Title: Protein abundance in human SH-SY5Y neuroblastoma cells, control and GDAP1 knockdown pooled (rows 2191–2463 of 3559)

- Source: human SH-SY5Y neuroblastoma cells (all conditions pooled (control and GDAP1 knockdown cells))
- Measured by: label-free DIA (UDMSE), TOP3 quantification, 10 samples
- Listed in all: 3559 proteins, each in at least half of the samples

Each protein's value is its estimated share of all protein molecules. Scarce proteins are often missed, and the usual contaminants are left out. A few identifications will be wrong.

rank,gene name,protein id,protein name,share (ppm)
2191,ARF5,P84085,ADP-ribosylation factor 5,100
2192,HSPA14,Q0VDF9,Heat shock 70 kDa protein 14,100
2193,LSM1,O15116,U6 snRNA-associated Sm-like protein LSm1,100
2194,SNX1,Q13596,Sorting nexin-1,100
2195,TNRC18,O15417,Trinucleotide repeat-containing gene 18 protein,100
2196,PMPCA,Q10713,Mitochondrial-processing peptidase subunit alpha,100
2197,ACOX1,Q15067,Peroxisomal acyl-coenzyme A oxidase 1,100
2198,CFAP58,Q5T655,Cilia- and flagella-associated protein 58,100
2199,AGPAT1,Q99943,1-acyl-sn-glycerol-3-phosphate acyltransferase alpha,100
2200,MRPS5,P82675,Small ribosomal subunit protein uS5m,100
2201,HSP90AA4P,Q58FG1,Putative heat shock protein HSP 90-alpha A4,100
2202,PRKCI,P41743,Protein kinase C iota type,100
2203,PRKCA,P17252,Protein kinase C alpha type,100
2204,UBE2Q1,Q7Z7E8,Ubiquitin-conjugating enzyme E2 Q1,100
2205,HEXB,P07686,Beta-hexosaminidase subunit beta,100
2206,MRPS35,P82673,Small ribosomal subunit protein mS35,100
2207,TIMM17B,O60830,Mitochondrial import inner membrane translocase subunit Tim17-B,100
2208,KIF2A,O00139,Kinesin-like protein KIF2A,100
2209,LMO7,Q8WWI1,LIM domain only protein 7,100
2210,GSS,P48637,Glutathione synthetase,100
2211,TJP2,Q9UDY2,Tight junction protein 2,100
2212,CACNA1A,O00555,Voltage-dependent P/Q-type calcium channel subunit alpha-1A,100
2213,RAB2B,Q8WUD1,Ras-related protein Rab-2B,100
2214,IDH3A,P50213,"Isocitrate dehydrogenase [NAD] subunit alpha, mitochondrial",100
2215,DOCK1,Q14185,Dedicator of cytokinesis protein 1,100
2216,RAB1C,Q92928,Putative Ras-related protein Rab-1C,100
2217,MYADM,Q96S97,Myeloid-associated differentiation marker,100
2218,CSRP1,P21291,Cysteine and glycine-rich protein 1,100
2219,HMGN3,Q15651,High mobility group nucleosome-binding domain-containing protein 3,100
2220,WDR18,Q9BV38,WD repeat-containing protein 18,100
2221,IPO8,O15397,Importin-8,100
2222,SMG1,Q96Q15,Serine/threonine-protein kinase SMG1,100
2223,NDUFA9,Q16795,"NADH dehydrogenase [ubiquinone] 1 alpha subcomplex subunit 9, mitochondrial",100
2224,PURA,Q00577,Transcriptional activator protein Pur-alpha,100
2225,USP47,Q96K76,Ubiquitin carboxyl-terminal hydrolase 47,100
2226,DOCK2,Q92608,Dedicator of cytokinesis protein 2,100
2227,SNX2,O60749,Sorting nexin-2,100
2228,SUCLG2,Q96I99,"Succinate--CoA ligase [GDP-forming] subunit beta, mitochondrial",100
2229,MYH8,P13535,Myosin-8,100
2230,MAP1A,P78559,Microtubule-associated protein 1A,100
2231,VPS16,Q9H269,Vacuolar protein sorting-associated protein 16 homolog,100
2232,MGME1,Q9BQP7,Mitochondrial genome maintenance exonuclease 1,100
2233,NDUFA2,O43678,NADH dehydrogenase [ubiquinone] 1 alpha subcomplex subunit 2,100
2234,MYRIP,Q8NFW9,Rab effector MyRIP,100
2235,CAMSAP1,Q5T5Y3,Calmodulin-regulated spectrin-associated protein 1,100
2236,CSNK1A1,P48729,Casein kinase I isoform alpha,100
2237,NUP107,P57740,Nuclear pore complex protein Nup107,100
2238,MESD,Q14696,LRP chaperone MESD,100
2239,NEMF,O60524,Ribosome quality control complex subunit NEMF,100
2240,POFUT1,Q9H488,GDP-fucose protein O-fucosyltransferase 1,100
2241,CREBBP,Q92793,CREB-binding protein,100
2242,SELENOF,O60613,Selenoprotein F,100
2243,HIP1,O00291,Huntingtin-interacting protein 1,100
2244,DGAT1,O75907,Diacylglycerol O-acyltransferase 1,100
2245,RESF1,Q9HCM1,Retroelement silencing factor 1,100
2246,ELP1,O95163,Elongator complex protein 1,100
2247,NUP153,P49790,Nuclear pore complex protein Nup153,100
2248,C11orf54,Q9H0W9,Ester hydrolase C11orf54,100
2249,NDRG3,Q9UGV2,Protein NDRG3,100
2250,MT1G,P13640,Metallothionein-1G,100
2251,BRCC3,P46736,Lys-63-specific deubiquitinase BRCC36,100
2252,TPM2,P07951,Tropomyosin beta chain,100
2253,NXF1,Q9UBU9,Nuclear RNA export factor 1,99
2254,ZMYM6,O95789,Zinc finger MYM-type protein 6,99
2255,ZNF185,O15231,Zinc finger protein 185,99
2256,PCBD1,P61457,Pterin-4-alpha-carbinolamine dehydratase,99
2257,UNC13D,Q70J99,Protein unc-13 homolog D,99
2258,TXNL4A,P83876,Thioredoxin-like protein 4A,99
2259,CLPTM1,O96005,Putative lipid scramblase CLPTM1,99
2260,FANCM,Q8IYD8,Fanconi anemia group M protein,99
2261,RTTN,Q86VV8,Rotatin,98
2262,SNX27,Q96L92,Sorting nexin-27,98
2263,CCDC6,Q16204,Coiled-coil domain-containing protein 6,98
2264,MRPS26,Q9BYN8,Small ribosomal subunit protein mS26,98
2265,LRRC45,Q96CN5,Leucine-rich repeat-containing protein 45,98
2266,FAM50A,Q14320,Protein FAM50A,98
2267,RRS1,Q15050,Ribosome biogenesis regulatory protein homolog,98
2268,UBE3A,Q05086,Ubiquitin-protein ligase E3A,98
2269,EIF2B5,Q13144,Translation initiation factor eIF2B subunit epsilon,98
2270,NOC3L,Q8WTT2,Nucleolar complex protein 3 homolog,98
2271,ZPR1,O75312,Zinc finger protein ZPR1,98
2272,MRPL39,Q9NYK5,Large ribosomal subunit protein mL39,98
2273,USP34,Q70CQ2,Ubiquitin carboxyl-terminal hydrolase 34,98
2274,ATR,Q13535,Serine/threonine-protein kinase ATR,97
2275,NTMT1,Q9BV86,N-terminal Xaa-Pro-Lys N-methyltransferase 1,97
2276,PDLIM1,O00151,PDZ and LIM domain protein 1,97
2277,LIMCH1,Q9UPQ0,LIM and calponin homology domains-containing protein 1,97
2278,PIEZO1,Q92508,Piezo-type mechanosensitive ion channel component 1,97
2279,DERA,Q9Y315,Deoxyribose-phosphate aldolase,97
2280,CRTAP,O75718,Cartilage-associated protein,97
2281,IRF2BP2,Q7Z5L9,Interferon regulatory factor 2-binding protein 2,97
2282,GALM,Q96C23,Galactose mutarotase,97
2283,CRYBG1,Q9Y4K1,Beta/gamma crystallin domain-containing protein 1,97
2284,TIMM44,O43615,Mitochondrial import inner membrane translocase subunit TIM44,97
2285,ZZEF1,O43149,Zinc finger ZZ-type and EF-hand domain-containing protein 1,96
2286,ATL3,Q6DD88,Atlastin-3,96
2287,ABCA4,P78363,Retinal-specific phospholipid-transporting ATPase ABCA4,96
2288,CLPP,Q16740,"ATP-dependent Clp protease proteolytic subunit, mitochondrial",96
2289,COPS5,Q92905,COP9 signalosome complex subunit 5,96
2290,CLPTM1L,Q96KA5,Lipid scramblase CLPTM1L,96
2291,DOCK11,Q5JSL3,Dedicator of cytokinesis protein 11,96
2292,TASOR2,Q5VWN6,Protein TASOR 2,96
2293,ABRAXAS2,Q15018,BRISC complex subunit Abraxas 2,96
2294,NIT1,Q86X76,Deaminated glutathione amidase,96
2295,YIPF5,Q969M3,Protein YIPF5,96
2296,FDFT1,P37268,Squalene synthase,96
2297,ISOC2,Q96AB3,Isochorismatase domain-containing protein 2,96
2298,MRPS7,Q9Y2R9,Small ribosomal subunit protein uS7m,96
2299,NUP88,Q99567,Nuclear pore complex protein Nup88,96
2300,MCMBP,Q9BTE3,Mini-chromosome maintenance complex-binding protein,95
2301,GSK3B,P49841,Glycogen synthase kinase-3 beta,95
2302,PCNP,Q8WW12,PEST proteolytic signal-containing nuclear protein,95
2303,ACTN2,P35609,Alpha-actinin-2,95
2304,CUL7,Q14999,Cullin-7,95
2305,ZNF512,Q96ME7,Zinc finger protein 512,95
2306,MTA1,Q13330,Metastasis-associated protein MTA1,95
2307,GOLGA2,Q08379,Golgin subfamily A member 2,95
2308,COLEC11,Q9BWP8,Collectin-11,95
2309,ATG2B,Q96BY7,Autophagy-related protein 2 homolog B,95
2310,ALDH3A2,P51648,Aldehyde dehydrogenase family 3 member A2,95
2311,SGPL1,O95470,Sphingosine-1-phosphate lyase 1,94
2312,RABGAP1,Q9Y3P9,Rab GTPase-activating protein 1,94
2313,TOR1AIP2,Q8NFQ8,Torsin-1A-interacting protein 2,94
2314,TMEM165,Q9HC07,Putative divalent cation/proton antiporter TMEM165,94
2315,POLK,Q9UBT6,DNA polymerase kappa,94
2316,LAMA2,P24043,Laminin subunit alpha-2,94
2317,NOMO3,P69849,BOS complex subunit NOMO3,94
2318,TBC1D9B,Q66K14,TBC1 domain family member 9B,94
2319,MAPK3,P27361,Mitogen-activated protein kinase 3,94
2320,RFC5,P40937,Replication factor C subunit 5,94
2321,KRT7,P08729,"Keratin, type II cytoskeletal 7",94
2322,L1CAM,P32004,Neural cell adhesion molecule L1,94
2323,CPSF1,Q10570,Cleavage and polyadenylation specificity factor subunit 1,94
2324,TMEM33,P57088,Transmembrane protein 33,94
2325,IGSF10,Q6WRI0,Immunoglobulin superfamily member 10,94
2326,PDCL3,Q9H2J4,Phosducin-like protein 3,93
2327,SPAG5,Q96R06,Sperm-associated antigen 5,93
2328,EPS15L1,Q9UBC2,Epidermal growth factor receptor substrate 15-like 1,93
2329,ZYX,Q15942,Zyxin,93
2330,ZGRF1,Q86YA3,5'-3' DNA helicase ZGRF1,93
2331,NAV2,Q8IVL1,Neuron navigator 2,93
2332,MEMO1,Q9Y316,Protein MEMO1,93
2333,RRP1B,Q14684,Ribosomal RNA processing protein 1 homolog B,93
2334,SEMA5B,Q9P283,Semaphorin-5B,93
2335,PANK4,Q9NVE7,4'-phosphopantetheine phosphatase,93
2336,LBR,Q14739,Delta(14)-sterol reductase LBR,93
2337,PABPN1,Q86U42,Polyadenylate-binding protein 2,93
2338,RNASEH2C,Q8TDP1,Ribonuclease H2 subunit C,92
2339,PDS5A,Q29RF7,Sister chromatid cohesion protein PDS5 homolog A,92
2340,DHPS,P49366,Deoxyhypusine synthase,92
2341,DDX47,Q9H0S4,Probable ATP-dependent RNA helicase DDX47,92
2342,SMN1,Q16637,Survival motor neuron protein,92
2343,CLPX,O76031,"ATP-dependent clpX-like chaperone, mitochondrial",92
2344,POLE,Q07864,DNA polymerase epsilon catalytic subunit A,92
2345,EXOSC6,Q5RKV6,Exosome complex component MTR3,92
2346,EMC3,Q9P0I2,ER membrane protein complex subunit 3,92
2347,USP11,P51784,Ubiquitin carboxyl-terminal hydrolase 11,92
2348,KIAA1671,Q9BY89,Uncharacterized protein KIAA1671,92
2349,THUMPD3,Q9BV44,tRNA (guanine(6)-N(2))-methyltransferase THUMP3,92
2350,SMARCE1,Q969G3,SWI/SNF-related matrix-associated actin-dependent regulator of chromatin subfamily E member 1,92
2351,AASDHPPT,Q9NRN7,L-aminoadipate-semialdehyde dehydrogenase-phosphopantetheinyl transferase,91
2352,LSM14B,Q9BX40,Protein LSM14 homolog B,91
2353,ATP5MJ,P56378,"ATP synthase F(0) complex subunit j, mitochondrial",91
2354,PRCC,Q92733,Proline-rich protein PRCC,91
2355,WDFY4,Q6ZS81,WD repeat- and FYVE domain-containing protein 4,91
2356,ATP6V1E2,Q96A05,V-type proton ATPase subunit E 2,91
2357,NIF3L1,Q9GZT8,NIF3-like protein 1,91
2358,PKN1,Q16512,Serine/threonine-protein kinase N1,91
2359,JMJD1C,Q15652,Probable JmjC domain-containing histone demethylation protein 2C,91
2360,SYMPK,Q92797,Symplekin,91
2361,NCAPH,Q15003,Condensin complex subunit 2,91
2362,SPR,P35270,Sepiapterin reductase,91
2363,EPN1,Q9Y6I3,Epsin-1,91
2364,GVINP1,Q7Z2Y8,Interferon-induced very large GTPase 1,91
2365,LAMTOR2,Q9Y2Q5,Ragulator complex protein LAMTOR2,90
2366,CWC27,Q6UX04,Spliceosome-associated protein CWC27 homolog,90
2367,FN3KRP,Q9HA64,Ketosamine-3-kinase,90
2368,AGAP3,Q96P47,"Arf-GAP with GTPase, ANK repeat and PH domain-containing protein 3",90
2369,COIL,P38432,Coilin,90
2370,LIMD2,Q9BT23,LIM domain-containing protein 2,90
2371,PRP4K,Q13523,Serine/threonine-protein kinase PRP4 homolog,90
2372,EXOSC3,Q9NQT5,Exosome complex component RRP40,90
2373,GLA,P06280,Alpha-galactosidase A,90
2374,RASA4,O43374,Ras GTPase-activating protein 4,90
2375,MYCBP2,O75592,E3 ubiquitin-protein ligase MYCBP2,90
2376,TSR1,Q2NL82,Pre-rRNA-processing protein TSR1 homolog,89
2377,SLC18A1,P54219,Chromaffin granule amine transporter,89
2378,UBR1,Q8IWV7,E3 ubiquitin-protein ligase UBR1,89
2379,ZMAT2,Q96NC0,Zinc finger matrin-type protein 2,89
2380,HBS1L,Q9Y450,HBS1-like protein,89
2381,AKAP8L,Q9ULX6,A-kinase anchor protein 8-like,89
2382,NUP37,Q8NFH4,Nucleoporin Nup37,89
2383,PELO,Q9BRX2,Protein pelota homolog,89
2384,GAPVD1,Q14C86,GTPase-activating protein and VPS9 domain-containing protein 1,89
2385,PREPL,Q4J6C6,Prolyl endopeptidase-like,89
2386,PRIM1,P49642,DNA primase small subunit,89
2387,DNAJC11,Q9NVH1,DnaJ homolog subfamily C member 11,89
2388,COLGALT1,Q8NBJ5,Procollagen galactosyltransferase 1,89
2389,TXNDC9,O14530,Thioredoxin domain-containing protein 9,88
2390,ZNRD2,O60232,Protein ZNRD2,88
2391,ARHGEF2,Q92974,Rho guanine nucleotide exchange factor 2,88
2392,CHMP2A,O43633,Charged multivesicular body protein 2a,88
2393,RFC1,P35251,Replication factor C subunit 1,88
2394,C11orf98,E9PRG8,Uncharacterized protein C11orf98,88
2395,CPNE7,Q9UBL6,Copine-7,88
2396,ALDH16A1,Q8IZ83,Aldehyde dehydrogenase family 16 member A1,88
2397,MYH15,Q9Y2K3,Myosin-15,88
2398,DIAPH2,O60879,Protein diaphanous homolog 2,88
2399,ACOT9,Q9Y305,"Acyl-coenzyme A thioesterase 9, mitochondrial",88
2400,AP2S1,P53680,AP-2 complex subunit sigma,88
2401,PDE12,Q6L8Q7,"2',5'-phosphodiesterase 12",87
2402,CPSF2,Q9P2I0,Cleavage and polyadenylation specificity factor subunit 2,87
2403,FSD1,Q9BTV5,Fibronectin type III and SPRY domain-containing protein 1,87
2404,GNL3,Q9BVP2,Guanine nucleotide-binding protein-like 3,87
2405,ABI1,Q8IZP0,Abl interactor 1,87
2406,DBR1,Q9UK59,Lariat debranching enzyme,87
2407,NPY,P01303,Pro-neuropeptide Y,87
2408,HMGB1P1,B2RPK0,High mobility group protein B1-like 1,87
2409,MIA3,Q5JRA6,Transport and Golgi organization protein 1 homolog,87
2410,CFAP47,Q6ZTR5,Cilia- and flagella-associated protein 47,87
2411,DCUN1D1,Q96GG9,DCN1-like protein 1,87
2412,RLF,Q13129,Zinc finger protein Rlf,86
2413,HAND2,P61296,Heart- and neural crest derivatives-expressed protein 2,86
2414,SLK,Q9H2G2,STE20-like serine/threonine-protein kinase,86
2415,SNRNP40,Q96DI7,U5 small nuclear ribonucleoprotein 40 kDa protein,86
2416,CD151,P48509,CD151 antigen,86
2417,UBXN7,O94888,UBX domain-containing protein 7,86
2418,GNPDA2,Q8TDQ7,Glucosamine-6-phosphate deaminase 2,86
2419,CNTFR,P26992,Ciliary neurotrophic factor receptor subunit alpha,86
2420,DNMT1,P26358,DNA (cytosine-5)-methyltransferase 1,86
2421,KNDC1,Q76NI1,Kinase non-catalytic C-lobe domain-containing protein 1,86
2422,MRPL24,Q96A35,Large ribosomal subunit protein uL24m,86
2423,TM9SF4,Q92544,Transmembrane 9 superfamily member 4,86
2424,IMPDH1,P20839,Inosine-5'-monophosphate dehydrogenase 1,85
2425,RAB3D,O95716,Ras-related protein Rab-3D,85
2426,ACYP1,P07311,Acylphosphatase-1,85
2427,PPP4R3A,Q6IN85,Serine/threonine-protein phosphatase 4 regulatory subunit 3A,85
2428,ALG5,Q9Y673,Dolichyl-phosphate beta-glucosyltransferase,85
2429,CTNND2,Q9UQB3,Catenin delta-2,85
2430,IFT27,Q9BW83,Intraflagellar transport protein 27 homolog,85
2431,ZFHX3,Q15911,Zinc finger homeobox protein 3,85
2432,CMC1,Q7Z7K0,COX assembly mitochondrial protein homolog,85
2433,EHBP1,Q8NDI1,EH domain-binding protein 1,85
2434,LRPAP1,P30533,Alpha-2-macroglobulin receptor-associated protein,85
2435,MRPS14,O60783,Small ribosomal subunit protein uS14m,85
2436,TENM1,Q9UKZ4,Teneurin-1,85
2437,RNF114,Q9Y508,E3 ubiquitin-protein ligase RNF114,85
2438,CIP2A,Q8TCG1,Protein CIP2A,85
2439,PEX14,O75381,Peroxisomal membrane protein PEX14,85
2440,NUCB1,Q02818,Nucleobindin-1,84
2441,KPNA1,P52294,Importin subunit alpha-5,84
2442,BCAS2,O75934,Pre-mRNA-splicing factor SPF27,84
2443,CCDC73,Q6ZRK6,Coiled-coil domain-containing protein 73,84
2444,MTA2,O94776,Metastasis-associated protein MTA2,84
2445,HELZ,P42694,Probable helicase with zinc finger domain,84
2446,THOC6,Q86W42,THO complex subunit 6,84
2447,ELAC2,Q9BQ52,Zinc phosphodiesterase ELAC protein 2,84
2448,TRIP13,Q15645,Pachytene checkpoint protein 2 homolog,84
2449,PABPC4L,P0CB38,Polyadenylate-binding protein 4-like,84
2450,UBL5,Q9BZL1,Ubiquitin-like protein 5,84
2451,NEK9,Q8TD19,Serine/threonine-protein kinase Nek9,84
2452,SV2A,Q7L0J3,Synaptic vesicle glycoprotein 2A,84
2453,OGFR,Q9NZT2,Opioid growth factor receptor,84
2454,NOL8,Q76FK4,Nucleolar protein 8,83
2455,FANCI,Q9NVI1,Fanconi anemia group I protein,83
2456,CDV3,Q9UKY7,Protein CDV3 homolog,83
2457,PRPF38A,Q8NAV1,Pre-mRNA-splicing factor 38A,83
2458,HDHD5,Q9BXW7,Haloacid dehalogenase-like hydrolase domain-containing 5,83
2459,AP1G1,O43747,AP-1 complex subunit gamma-1,83
2460,SEH1L,Q96EE3,Nucleoporin SEH1,83
2461,WDR4,P57081,tRNA (guanine-N(7)-)-methyltransferase non-catalytic subunit WDR4,83
2462,BABAM2,Q9NXR7,BRISC and BRCA1-A complex member 2,83
2463,RAB4A,P20338,Ras-related protein Rab-4A,83